Title: Scribble planar cell polarity protein (SCRIB), Gallus gallus

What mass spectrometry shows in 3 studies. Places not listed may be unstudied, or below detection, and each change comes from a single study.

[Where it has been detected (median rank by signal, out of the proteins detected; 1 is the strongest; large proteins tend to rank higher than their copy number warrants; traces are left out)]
  DT40 cells	rank 1300 of 4100 (1 study)
  liver	rank 2400 of 5300 (1 study)
  brain	rank 3500 of 6300 (1 study)